## Zea mays ZEAMMB73_Zm00001d049641, Glyceraldehyde-3-phosphate dehydrogenase

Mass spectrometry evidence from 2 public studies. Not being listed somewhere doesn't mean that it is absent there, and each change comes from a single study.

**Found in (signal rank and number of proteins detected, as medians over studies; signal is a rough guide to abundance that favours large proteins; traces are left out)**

- callus | rank 15 of 1400 (1 study)
- embryo | rank 17 of 1700 (1 study)

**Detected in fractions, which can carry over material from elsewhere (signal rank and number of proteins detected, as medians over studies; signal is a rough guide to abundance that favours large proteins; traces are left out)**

- leaf, depleted of abundant proteins | rank 11 of 2100 (1 study)

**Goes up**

- callus induced in culture from immature zygotic embryos of maize Tuxpeño VS-535 vs immature zygotic embryos of maize Tuxpeño VS-535 | callus induced from immature embryo (one month) vs immature embryo | 1.6x (n=3)
- callus induced in culture from mature zygotic embryos of maize Tuxpeño VS-535 vs mature zygotic embryos of maize Tuxpeño VS-535 | callus induced from mature embryo (one month) vs mature embryo | 1.6x (n=3)